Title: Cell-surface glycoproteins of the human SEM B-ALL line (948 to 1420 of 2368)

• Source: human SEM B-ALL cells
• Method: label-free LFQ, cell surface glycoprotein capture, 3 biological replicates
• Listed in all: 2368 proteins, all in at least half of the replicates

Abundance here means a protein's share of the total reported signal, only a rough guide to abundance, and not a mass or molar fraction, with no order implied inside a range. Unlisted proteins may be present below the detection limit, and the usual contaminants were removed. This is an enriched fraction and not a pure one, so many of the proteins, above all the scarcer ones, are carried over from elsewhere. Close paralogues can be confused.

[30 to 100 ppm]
• AASS, Alpha-aminoadipic semialdehyde synthase, mitochondrial
• ABCF1, ATP-binding cassette sub-family F member 1
• ABI1, Abl interactor 1
• ACAD9, Complex I assembly factor ACAD9, mitochondrial
• ACADM, Medium-chain specific acyl-CoA dehydrogenase, mitochondrial
• ACADVL, Very long-chain specific acyl-CoA dehydrogenase, mitochondrial
• ACAP1, Arf-GAP with coiled-coil, ANK repeat and PH domain-containing protein 1
• ACIN1, Apoptotic chromatin condensation inducer in the nucleus
• ACSL3, Fatty acid CoA ligase Acsl3
• ACSL4, Long-chain-fatty-acid--CoA ligase 4
• ACTN1, Alpha-actinin-1
• ACTR1A, Alpha-centractin
• ACTR2, Actin-related protein 2
• ACTR3, Actin-related protein 3
• ACVR1B, Activin receptor type-1B
• ADAM15, Disintegrin and metalloproteinase domain-containing protein 15
• ADGRL1, Adhesion G protein-coupled receptor L1
• AGPAT5, 1-acyl-sn-glycerol-3-phosphate acyltransferase epsilon
• AHCY, Adenosylhomocysteinase
• AIFM1, Apoptosis-inducing factor 1, mitochondrial
• AIMP1, Aminoacyl tRNA synthase complex-interacting multifunctional protein 1
• AKAP8L, A-kinase anchor protein 8-like
• ALDH1B1, Aldehyde dehydrogenase X, mitochondrial
• ANTXR2, Anthrax toxin receptor 2
• ANXA11, Annexin A11
• AP2A1, AP-2 complex subunit alpha-1
• AP2B1, AP-2 complex subunit beta
• AP3B1, AP-3 complex subunit beta-1
• AP3D1, AP-3 complex subunit delta-1
• APOOL, MICOS complex subunit MIC27
• APP, Amyloid-beta precursor protein
• APRT, Adenine phosphoribosyltransferase
• ARAF, Serine/threonine-protein kinase A-Raf
• ARCN1, Coatomer subunit delta
• ARF4, ADP-ribosylation factor 4
• ARFGEF1, Brefeldin A-inhibited guanine nucleotide-exchange protein 1
• ARGLU1, Arginine and glutamate-rich protein 1
• ARHGAP45, Rho GTPase-activating protein 45
• ARHGDIB, Rho GDP-dissociation inhibitor 2
• ARHGEF1, Rho guanine nucleotide exchange factor 1
• ARID1A, AT-rich interactive domain-containing protein 1A
• ARID2, AT-rich interactive domain-containing protein 2
• ARL1, ADP-ribosylation factor-like protein 1
• ARPC4, Actin-related protein 2/3 complex subunit 4
• ATAD3B, ATPase family AAA domain-containing protein 3B
• ATP11A, Phospholipid-transporting ATPase IH
• ATP5PD, ATP synthase peripheral stalk subunit d, mitochondrial
• ATP8B4, Probable phospholipid-transporting ATPase IM
• ATRN, Attractin
• ATXN2L, Ataxin-2-like protein
• AURKB, Aurora kinase B
• BAG2, BAG family molecular chaperone regulator 2
• BCLAF1, Bcl-2-associated transcription factor 1
• BRD4, Bromodomain-containing protein 4
• BTK, Tyrosine-protein kinase BTK
• BTN3A2, Butyrophilin subfamily 3 member A2
• BUB3, Mitotic checkpoint protein BUB3
• CABLES2, CDK5 and ABL1 enzyme substrate 2
• CACYBP, Calcyclin-binding protein
• CAMK2D, Calcium/calmodulin-dependent protein kinase type II subunit delta
• CAPZB, F-actin-capping protein subunit beta
• CBX5, Chromobox protein homolog 5
• CCDC47, PAT complex subunit CCDC47
• CCDC51, Mitochondrial potassium channel
• CD101, Immunoglobulin superfamily member 2
• CD63, CD63 antigen
• CD82, CD82 antigen
• CD93, Complement component C1q receptor
• CDC37, Hsp90 co-chaperone Cdc37
• CDC42, Cell division control protein 42 homolog
• CDK5, Cyclin-dependent kinase 5
• CDK6, Cyclin-dependent kinase 6
• CEBPZ, CCAAT/enhancer-binding protein zeta
• CENPC, Centromere protein C
• CERS2, Ceramide synthase 2
• CHAMP1, Chromosome alignment-maintaining phosphoprotein 1
• CKAP5, Cytoskeleton-associated protein 5
• CLEC2D, C-type lectin domain family 2 member D
• CLIC1, Chloride intracellular channel protein 1
• CLPX, ATP-dependent clpX-like chaperone, mitochondrial
• CNNM2, Metal transporter CNNM2
• CNPY3, Protein canopy homolog 3
• COMT, Catechol O-methyltransferase
• COQ8A, Atypical kinase COQ8A, mitochondrial
• COX5B, Cytochrome c oxidase subunit 5B, mitochondrial
• CPD, Carboxypeptidase D
• CPNE3, Copine-3
• CPSF7, Cleavage and polyadenylation specificity factor subunit 7
• CS, Citrate synthase, mitochondrial
• CSF1R, Macrophage colony-stimulating factor 1 receptor
• CSNK2A3/CSNK2A1, Casein kinase II subunit alpha 3
• CXCL16, C-X-C motif chemokine 16
• CYB5R3, NADH-cytochrome b5 reductase 3
• CYFIP1, Cytoplasmic FMR1-interacting protein 1
• DAP3, Small ribosomal subunit protein mS29
• DBN1, Drebrin
• DDB1, DNA damage-binding protein 1
• DDX1, ATP-dependent RNA helicase DDX1
• DDX19A, ATP-dependent RNA helicase DDX19A
• DDX20, Probable ATP-dependent RNA helicase DDX20
• DDX28, Probable ATP-dependent RNA helicase DDX28
• DDX6, Probable ATP-dependent RNA helicase DDX6
• DEK, Protein DEK
• DENND3, DENN domain-containing protein 3
• DHCR7, 7-dehydrocholesterol reductase
• DIP2B, Disco-interacting protein 2 homolog B
• DNAJA2, DnaJ homolog subfamily A member 2
• DNAJC11, DnaJ homolog subfamily C member 11
• DNAJC13, DnaJ homolog subfamily C member 13
• DPM1, Dolichol-phosphate mannosyltransferase subunit 1
• ECI1, Enoyl-CoA delta isomerase 1, mitochondrial
• ECPAS, Proteasome adapter and scaffold protein ECM29
• EEF1B2, Elongation factor 1-beta
• EFHD2, EF-hand domain-containing protein D2
• EHD4, EH domain-containing protein 4
• EIF2S3/EIF2S3B, Eukaryotic translation initiation factor 2 subunit 3
• EIF3E, Eukaryotic translation initiation factor 3 subunit E
• EIF3L, Eukaryotic translation initiation factor 3 subunit L
• EIF4G1, Eukaryotic translation initiation factor 4 gamma 1
• EIF5A/EIF5A2/EIF5AL1, Eukaryotic translation initiation factor 5A-1
• ELAC2, Zinc phosphodiesterase ELAC protein 2
• ELOC, Elongin-C
• ELOVL5, Very long chain fatty acid elongase 5
• EPB41, Protein 4.1
• ERGIC2, Endoplasmic reticulum-Golgi intermediate compartment protein 2
• ERGIC3, Endoplasmic reticulum-Golgi intermediate compartment protein 3
• ERH, Enhancer of rudimentary homolog
• ERP29, Endoplasmic reticulum resident protein 29
• ERP44, Endoplasmic reticulum resident protein 44
• ETFA, Electron transfer flavoprotein subunit alpha, mitochondrial
• ETFB, Electron transfer flavoprotein subunit beta
• EZR, Ezrin
• FABP5, Fatty acid-binding protein 5
• FAM171A2, Protein FAM171A2
• FARSB, Phenylalanine--tRNA ligase beta subunit
• FAS, Tumor necrosis factor receptor superfamily member 6
• FMNL2, Formin-like protein 2
• FTSJ3, pre-rRNA 2'-O-ribose RNA methyltransferase FTSJ3
• FUS, RNA-binding protein FUS
• FZD1, Frizzled-1
• FZD2, Frizzled-2
• G3BP1, Ras GTPase-activating protein-binding protein 1
• G3BP2, Ras GTPase-activating protein-binding protein 2
• GALK1, Galactokinase
• GARS1, Glycine--tRNA ligase
• GEMIN5, Gem-associated protein 5
• GK/GK3, Glycerol kinase
• GMPS, GMP synthase [glutamine-hydrolyzing]
• GNA13, Guanine nucleotide-binding protein subunit alpha-13
• GNAS, Guanine nucleotide-binding protein G(s) subunit alpha isoforms short
• GNB2, Guanine nucleotide-binding protein G(I)/G(S)/G(T) subunit beta-2
• GNL2, Nucleolar GTP-binding protein 2
• GOLM1, Golgi membrane protein 1
• GOLM2, Protein GOLM2
• GPR176, G-protein coupled receptor 176
• GRPEL1, GrpE protein homolog 1, mitochondrial
• GSTP1, Glutathione S-transferase P
• H2AC21, Histone H2A type 2-B
• HAX1, HCLS1-associated protein X-1
• HDAC2, Histone deacetylase 2
• HELLS, Lymphoid-specific helicase
• HEXA, Beta-hexosaminidase subunit alpha
• HK1, Hexokinase-1
• HK2, Hexokinase-2
• HLA-F, HLA class I histocompatibility antigen, alpha chain F
• HLTF, Helicase-like transcription factor
• HMGB2, High mobility group protein B2
• HNRNPH3, Heterogeneous nuclear ribonucleoprotein H3
• HSD17B10, 3-hydroxyacyl-CoA dehydrogenase type-2
• HSP90AB2P, Putative heat shock protein HSP 90-beta 2
• IARS2, Isoleucine--tRNA ligase, mitochondrial
• IDH3B, Isocitrate dehydrogenase [NAD] subunit beta, mitochondrial
• IFNAR1, Interferon alpha/beta receptor 1
• IGLL1, Immunoglobulin lambda-like polypeptide 1
• IKBIP, Inhibitor of nuclear factor kappa-B kinase-interacting protein
• IKZF2, Zinc finger protein Helios
• IL2RG, Cytokine receptor common subunit gamma
• IPO5, Importin-5
• IPO7, Importin-7
• ITFG1, T-cell immunomodulatory protein
• KAT7, Histone acetyltransferase KAT7
• KCNMA1, Calcium-activated potassium channel subunit alpha-1
• KIDINS220, Kinase D-interacting substrate of 220 kDa
• KIF22, Kinesin-like protein KIF22
• KPNA2, Importin subunit alpha-1
• LAMP2, Lysosome-associated membrane glycoprotein 2
• LAP3, Cytosol aminopeptidase
• LAS1L, Ribosomal biogenesis protein LAS1L
• LDHA, L-lactate dehydrogenase A chain
• LETM1, Mitochondrial proton/calcium exchanger protein
• LIG3, DNA ligase 3
• LMNB2, Lamin-B2
• LONP1, Lon protease homolog, mitochondrial
• LRIG1, Leucine-rich repeats and immunoglobulin-like domains protein 1
• LRP8, Low-density lipoprotein receptor-related protein 8
• LRRC59, Leucine-rich repeat-containing protein 59
• LRRFIP1, Leucine-rich repeat flightless-interacting protein 1
• LUC7L3, Luc7-like protein 3
• LYAR, Cell growth-regulating nucleolar protein
• MAGT1, Dolichyl-diphosphooligosaccharide--protein glycosyltransferase subunit MAGT1
• MAIP1, m-AAA protease-interacting protein 1, mitochondrial
• MAP2K3, Dual specificity mitogen-activated protein kinase kinase 3
• MAP4, Microtubule-associated protein 4
• MAPRE2, Microtubule-associated protein RP/EB family member 2
• MARK3, MAP/microtubule affinity-regulating kinase 3
• MAT2A, S-adenosylmethionine synthase isoform type-2
• MDC1, Mediator of DNA damage checkpoint protein 1
• MDN1, Midasin
• MEF2C, Myocyte-specific enhancer factor 2C
• MGAT1, Alpha-1,3-mannosyl-glycoprotein 2-beta-N-acetylglucosaminyltransferase
• MGAT2, Alpha-1,6-mannosyl-glycoprotein 2-beta-N-acetylglucosaminyltransferase
• MMS19, MMS19 nucleotide excision repair protein homolog
• MRPL13, Large ribosomal subunit protein uL13m
• MRPL15, Large ribosomal subunit protein uL15m
• MRPL16, Large ribosomal subunit protein uL16m
• MRPL3, Large ribosomal subunit protein uL3m
• MRPL4, Large ribosomal subunit protein uL4m
• MRPL43, Large ribosomal subunit protein mL43
• MRPL9, Large ribosomal subunit protein bL9m
• MRPS18B, Small ribosomal subunit protein mS40
• MRPS27, Small ribosomal subunit protein mS27
• MRPS31, Small ribosomal subunit protein mS31
• MRPS34, Small ribosomal subunit protein mS34
• MRPS7, Small ribosomal subunit protein uS7m
• MRPS9, Small ribosomal subunit protein uS9m
• MTDH, Protein LYRIC
• MTHFD1L, Monofunctional C1-tetrahydrofolate synthase, mitochondrial
• MYL1/MYL3, Myosin light chain 1/3, skeletal muscle isoform
• MYL12A/MYL12B, Myosin regulatory light chain 12A
• MYORG, Myogenesis-regulating glycosidase
• NAP1L1, Nucleosome assembly protein 1-like 1
• NASP, Nuclear autoantigenic sperm protein
• NCAPG, Condensin complex subunit 3
• NDC1, Nucleoporin NDC1
• NDUFA5, NADH dehydrogenase [ubiquinone] 1 alpha subcomplex subunit 5
• NDUFA6, NADH dehydrogenase [ubiquinone] 1 alpha subcomplex subunit 6
• NDUFB10, NADH dehydrogenase [ubiquinone] 1 beta subcomplex subunit 10
• NDUFB9, NADH dehydrogenase [ubiquinone] 1 beta subcomplex subunit 9
• NDUFS4, NADH dehydrogenase [ubiquinone] iron-sulfur protein 4, mitochondrial
• NDUFS7, NADH dehydrogenase [ubiquinone] iron-sulfur protein 7, mitochondrial
• NDUFS8, NADH dehydrogenase [ubiquinone] iron-sulfur protein 8, mitochondrial
• NDUFV1, NADH dehydrogenase [ubiquinone] flavoprotein 1, mitochondrial
• NGLY1, Peptide-N(4)-(N-acetyl-beta-glucosaminyl)asparagine amidase
• NHP2, H/ACA ribonucleoprotein complex subunit 2
• NIPBL, Nipped-B-like protein
• NIPSNAP2, Protein NipSnap homolog 2
• NKRF, NF-kappa-B-repressing factor
• NOC2L, Nucleolar complex protein 2 homolog
• NOL9, Polynucleotide 5'-hydroxyl-kinase NOL9
• NOLC1, Nucleolar and coiled-body phosphoprotein 1
• NOP10, H/ACA ribonucleoprotein complex subunit 3
• NOTCH2, Neurogenic locus notch homolog protein 2
• NPC1, NPC intracellular cholesterol transporter 1
• NPEPPS, Puromycin-sensitive aminopeptidase
• NUDC, Nuclear migration protein nudC
• NUP153, Nuclear pore complex protein Nup153
• NUP155, Nuclear pore complex protein Nup155
• NUP160, Nuclear pore complex protein Nup160
• NUP188, Nucleoporin NUP188
• NUP85, Nuclear pore complex protein Nup85
• NUP98, Nuclear pore complex protein Nup98-Nup96
• ORAI3, Protein orai-3
• OSBPL8, Oxysterol-binding protein-related protein 8
• OXCT1, Succinyl-CoA:3-ketoacid coenzyme A transferase 1, mitochondrial
• OXSR1, Serine/threonine-protein kinase OSR1
• P4HA1, Prolyl 4-hydroxylase subunit alpha-1
• PABPC4, Polyadenylate-binding protein 4
• PCDHGC3, Protocadherin gamma-C3
• PCMTD1, Protein-L-isoaspartate O-methyltransferase domain-containing protein 1
• PCNA, Proliferating cell nuclear antigen
• PCYOX1, Prenylcysteine oxidase 1
• PCYOX1L, Prenylcysteine oxidase 1-like
• PDHA1, Pyruvate dehydrogenase E1 component subunit alpha, somatic form, mitochondrial
• PHIP, PH-interacting protein
• PIGK, GPI-anchor transamidase
• PIK3AP1, Phosphoinositide 3-kinase adapter protein 1
• PIK3R1, Phosphatidylinositol 3-kinase regulatory subunit alpha
• PLXNA3, Plexin-A3
• PMPCB, Mitochondrial-processing peptidase subunit beta
• PODXL, Podocalyxin
• POLD3, DNA polymerase delta subunit 3
• PPA1, Inorganic pyrophosphatase
• PPP2R2A, Serine/threonine-protein phosphatase 2A 55 kDa regulatory subunit B alpha isoform
• PPP6R1, Serine/threonine-protein phosphatase 6 regulatory subunit 1
• PRMT5, Protein arginine N-methyltransferase 5
• PROCR, Endothelial protein C receptor
• PRP4K, Serine/threonine-protein kinase PRP4 homolog
• PRPS1, Ribose-phosphate pyrophosphokinase 1
• PSMC1, 26S proteasome regulatory subunit 4
• PSMC3, 26S proteasome regulatory subunit 6A
• PSMC6, 26S proteasome regulatory subunit 10B
• PSMD11, 26S proteasome non-ATPase regulatory subunit 11
• PSME1, Proteasome activator complex subunit 1
• PTCD3, Small ribosomal subunit protein mS39
• PTPN1, Tyrosine-protein phosphatase non-receptor type 1
• PTPRCAP, Protein tyrosine phosphatase receptor type C-associated protein
• PXDN, Peroxidasin homolog
• QSOX2, Sulfhydryl oxidase 2
• RAB11B/RAB11A, Ras-related protein Rab-11B
• RAB18, Ras-related protein Rab-18
• RAB21, Ras-related protein Rab-21
• RAB3GAP2, Rab3 GTPase-activating protein non-catalytic subunit
• RAB5C, Ras-related protein Rab-5C
• RAB8A, Ras-related protein Rab-8A
• RAD50, DNA repair protein RAD50
• RANBP1, Ran-specific GTPase-activating protein
• RARS2, Probable arginine--tRNA ligase, mitochondrial
• RB1, Retinoblastoma-associated protein
• RBBP7, Histone-binding protein RBBP7
• RECQL, ATP-dependent DNA helicase Q1
• REPIN1, DNA-binding protein REPIN1
• RFC2, Replication factor C subunit 2
• RFC4, Replication factor C subunit 4
• RHEB, GTP-binding protein Rheb
• RHOA, Transforming protein RhoA
• RHOT2, Mitochondrial Rho GTPase 2
• RIF1, Telomere-associated protein RIF1
• RPA1, Replication protein A 70 kDa DNA-binding subunit
• RPL22, Large ribosomal subunit protein eL22
• RPL23A, Large ribosomal subunit protein uL23
• RPL35, Large ribosomal subunit protein uL29
• RPL36AL, Ribosomal protein eL42-like
• RPL7L1, Ribosomal protein uL30-like
• RPS10/RPS10P5, Small ribosomal subunit protein eS10
• RPS19, Small ribosomal subunit protein eS19
• RPS25, Small ribosomal subunit protein eS25
• RPS28, Small ribosomal subunit protein eS28
• RPS5, Small ribosomal subunit protein uS7
• RPS6KA1, Ribosomal protein S6 kinase alpha-1
• RTCB, RNA-splicing ligase RtcB homolog
• RTN3, Reticulon-3
• RTN4, Reticulon-4
• S100A8, Protein S100-A8
• S100A9, Protein S100-A9
• SAFB, Scaffold attachment factor B1
• SAMM50, Sorting and assembly machinery component 50 homolog
• SDAD1, Protein SDA1 homolog
• SDF2, Stromal cell-derived factor 2
• SEC16A, Protein transport protein Sec16A
• SEC23IP, SEC23-interacting protein
• SEC24C, Protein transport protein Sec24C
• SEC31A, Protein transport protein Sec31A
• SEC63, Translocation protein SEC63 homolog
• SEL1L, Protein sel-1 homolog 1
• SELL, L-selectin
• SENP3, Sentrin-specific protease 3
• SERINC5, Serine incorporator 5
• SF3A1, Splicing factor 3A subunit 1
• SF3A2, Splicing factor 3A subunit 2
• SGCE, Epsilon-sarcoglycan
• SIN3A, Paired amphipathic helix protein Sin3a
• SLC23A2, Solute carrier family 23 member 2
• SLC25A20, Mitochondrial carnitine/acylcarnitine carrier protein
• SLC25A40, Mitochondrial glutathione transporter SLC25A40
• SLC52A2, Solute carrier family 52, riboflavin transporter, member 2
• SLC7A7, Y+L amino acid transporter 1
• SMARCA2, SWI/SNF-related matrix-associated actin-dependent regulator of chromatin subfamily A member 2
• SMARCC2, SWI/SNF complex subunit SMARCC2
• SMARCE1, SWI/SNF-related matrix-associated actin-dependent regulator of chromatin subfamily E member 1
• SMPD4, Sphingomyelin phosphodiesterase 4
• SNRPA1, U2 small nuclear ribonucleoprotein A'
• SNRPB/SNRPN, Small nuclear ribonucleoprotein-associated proteins B and B'
• SNRPB2, U2 small nuclear ribonucleoprotein B''
• SNRPE, Small nuclear ribonucleoprotein E
• SNRPF, Small nuclear ribonucleoprotein F
• SNRPG/SNRPGP15, Small nuclear ribonucleoprotein G
• SNTB1, Beta-1-syntrophin
• SNU13, NHP2-like protein 1
• SNX2, Sorting nexin-2
• SORL1, Sortilin-related receptor
• SPCS2, Signal peptidase complex subunit 2
• SPCS3, Signal peptidase complex subunit 3
• SPTLC1, Serine palmitoyltransferase 1
• SPTLC2, Serine palmitoyltransferase 2
• SRP14, Signal recognition particle 14 kDa protein
• SRPRA, Signal recognition particle receptor subunit alpha
• SRSF3, Serine/arginine-rich splicing factor 3
• SSBP1, Single-stranded DNA-binding protein, mitochondrial
• STAG2, Cohesin subunit SA-2
• STK39, STE20/SPS1-related proline-alanine-rich protein kinase
• STRBP, Spermatid perinuclear RNA-binding protein
• SUMF2, Inactive C-alpha-formylglycine-generating enzyme 2
• SUPT5H, Transcription elongation factor SPT5
• SURF4, Surfeit locus protein 4
• TAGLN2, Transgelin-2
• TAOK2, Serine/threonine-protein kinase TAO2
• TAOK3, Serine/threonine-protein kinase TAO3
• TARDBP, TAR DNA-binding protein 43
• TARS1, Threonine--tRNA ligase 1, cytoplasmic
• TELO2, Telomere length regulation protein TEL2 homolog
• THOC2, THO complex subunit 2
• TIMM44, Mitochondrial import inner membrane translocase subunit TIM44
• TIMM50, Mitochondrial import inner membrane translocase subunit TIM50
• TKT, Transketolase
• TMEM87A, Transmembrane protein 87A
• TMX1, Thioredoxin-related transmembrane protein 1
• TMX3, Protein disulfide-isomerase TMX3
• TNFRSF1B, Tumor necrosis factor receptor superfamily member 1B
• TNPO3, Transportin-3
• TOR1AIP1, Torsin-1A-interacting protein 1
• TRIM25, E3 ubiquitin/ISG15 ligase TRIM25
• TRNT1, CCA tRNA nucleotidyltransferase 1, mitochondrial
• TTF2, Transcription termination factor 2
• TUBB3, Tubulin beta-3 chain
• TUBG1/TUBG2, Tubulin gamma-1 chain
• TYK2, Non-receptor tyrosine-protein kinase TYK2
• U2AF1, Splicing factor U2AF 35 kDa subunit
• UBR5, E3 ubiquitin-protein ligase UBR5
• UFL1, E3 UFM1-protein ligase 1
• USO1, General vesicular transport factor p115
• USP36, Ubiquitin carboxyl-terminal hydrolase 36
• USP7, Ubiquitin carboxyl-terminal hydrolase 7
• USP9X, Ubiquitin carboxyl-terminal hydrolase 9X
• UTP20, Small subunit processome component 20 homolog
• VAPA, Vesicle-associated membrane protein-associated protein A
• VAV1, Proto-oncogene vav
• VPS35, Vacuolar protein sorting-associated protein 35
• WAPL, Wings apart-like protein homolog
• WASF2, Actin-binding protein WASF2
• WDR1, WD repeat-containing protein 1
• XPO5, Exportin-5
• XPOT, Exportin-T
• XRN2, 5'-3' exoribonuclease 2
• YARS1, Tyrosine--tRNA ligase, cytoplasmic
• YTHDF2, YTH domain-containing family protein 2
• YWHAB, 14-3-3 protein beta/alpha
• YY1, Transcriptional repressor protein YY1
• ZAP70, Tyrosine-protein kinase ZAP-70
• ZC3H11A, Zinc finger CCCH domain-containing protein 11A
• ZC3H18, Zinc finger CCCH domain-containing protein 18
• ZC3HAV1L, Zinc finger CCCH-type antiviral protein 1-like
• ZFR, Zinc finger RNA-binding protein
• ZNF22, Zinc finger protein 22
• ZNF384, Zinc finger protein 384

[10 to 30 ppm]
• ACP1, Low molecular weight phosphotyrosine protein phosphatase
• B3GAT3, Galactosylgalactosylxylosylprotein 3-beta-glucuronosyltransferase 3
• BCAP31, B-cell receptor-associated protein 31
• COPE, Coatomer subunit epsilon
• DDX52, Probable ATP-dependent RNA helicase DDX52
• DNAJA3, DnaJ homolog subfamily A member 3, mitochondrial
• EFR3A, Protein EFR3 homolog A
• EIF2B4, Translation initiation factor eIF2B subunit delta
• EIF2S2, Eukaryotic translation initiation factor 2 subunit 2
• EIF4G2, Eukaryotic translation initiation factor 4 gamma 2
• ELOB, Elongin-B
• EMD, Emerin
• EXOC4, Exocyst complex component 4
• HNRNPAB, Heterogeneous nuclear ribonucleoprotein A/B
• KIF5B, Kinesin-1 heavy chain
• MAN1B1, Endoplasmic reticulum mannosyl-oligosaccharide 1,2-alpha-mannosidase
• MARCKSL1, MARCKS-related protein
• MRPL37, Large ribosomal subunit protein mL37
• MTA1, Metastasis-associated protein MTA1
• MYADM, Myeloid-associated differentiation marker
• NARS1, Asparagine--tRNA ligase, cytoplasmic
• NCAPG2, Condensin-2 complex subunit G2
• NIPSNAP3A, Protein NipSnap homolog 3A
• NLGN2, Neuroligin-2
• NOP53, Ribosome biogenesis protein NOP53
• PGD, 6-phosphogluconate dehydrogenase, decarboxylating
• PGRMC1, Membrane-associated progesterone receptor component 1
• PMPCA, Mitochondrial-processing peptidase subunit alpha
• POLR1A, DNA-directed RNA polymerase I subunit RPA1
• PSMD6, 26S proteasome non-ATPase regulatory subunit 6
• SART3, Spliceosome associated factor 3, U4/U6 recycling protein
• SCPEP1, Retinoid-inducible serine carboxypeptidase
• SIGIRR, Single Ig IL-1-related receptor
• SLC25A22, Mitochondrial glutamate carrier 1
• SLC43A2, Large neutral amino acids transporter small subunit 4
• SRPRB, Signal recognition particle receptor subunit beta
• SUZ12, Polycomb protein SUZ12
• UTP18, U3 small nucleolar RNA-associated protein 18 homolog
• UTP6, U3 small nucleolar RNA-associated protein 6 homolog